**TG 20:4_36:5**

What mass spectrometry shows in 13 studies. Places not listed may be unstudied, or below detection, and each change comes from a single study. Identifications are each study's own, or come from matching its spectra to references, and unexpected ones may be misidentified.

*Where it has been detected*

blood plasma (Homo sapiens); 4 studies
liver (Mus musculus); 2 studies
blood serum (Homo sapiens); 1 study
umbilical cord blood plasma (Homo sapiens); 1 study
feces (Homo sapiens); 1 study
liver tumor (Mus musculus); 1 study
blood plasma (Mus musculus); 1 study
white adipose tissue (Myotis lucifugus); 1 study
liver (Rattus norvegicus); 1 study

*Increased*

plasma of mice bearing A375 human melanoma xenografts | long-chain triglyceride ketogenic diet vs control diet | 3.1× (n=11)
plasma of mice bearing A375 human melanoma xenografts | LCT-MCT ketogenic diet vs control diet | 2.7× (n=10)
plasma of mice bearing WM3000 human melanoma xenografts | long-chain triglyceride ketogenic diet vs control diet | 4.4× (n=12)
plasma of mice bearing WM3000 human melanoma xenografts | LCT-MCT ketogenic diet vs control diet | 4.3× (n=12); this study has 3 more such comparisons
bone marrow-derived macrophages from male C57BL/6J mice | TLR4 ligand (48 h) vs no ligand, both preloaded with acetylated LDL | quantified only in TLR4 + AcLDL (n=4)

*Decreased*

liver of adult male mice | chronic 10% CCl4 vs olive oil control | 4.2× (n=6)
liver of adult male mice | acute 1% CCl4 vs olive oil control | 1.7× (n=6)
liver of adult male mice | acute 5% CCl4 vs olive oil control | 1.8× (n=6)